Synapsin III (SYN3), Macaca fascicularis

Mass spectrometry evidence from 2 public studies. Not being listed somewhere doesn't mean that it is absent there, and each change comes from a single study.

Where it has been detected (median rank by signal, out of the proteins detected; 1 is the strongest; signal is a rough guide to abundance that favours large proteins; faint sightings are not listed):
- cerebral cortex: no. 1200 of 5300 (1 study)
- spinal cord: no. 2200 of 5200 (1 study)

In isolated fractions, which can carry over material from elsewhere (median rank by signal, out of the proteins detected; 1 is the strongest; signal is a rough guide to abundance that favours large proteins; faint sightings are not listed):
- cerebral cortex, synaptosomes: no. 1800 of 7900 (1 study)